## CTHT_0005590 (Putative Co-chaperone protein), Chaetomium thermophilum [G0RY65]

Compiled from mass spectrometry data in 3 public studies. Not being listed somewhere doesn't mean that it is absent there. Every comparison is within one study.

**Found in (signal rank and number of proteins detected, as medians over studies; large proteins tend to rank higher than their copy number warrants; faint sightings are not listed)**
  cultured cells [#340 of 5000 (1 study)]
  mycelium [#880 of 3700 (1 study)]

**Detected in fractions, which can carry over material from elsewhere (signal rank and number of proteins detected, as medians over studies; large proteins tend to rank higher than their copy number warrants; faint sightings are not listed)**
  cultured cells, high-molecular-weight SEC fractions [#380 of 3000 (1 study)]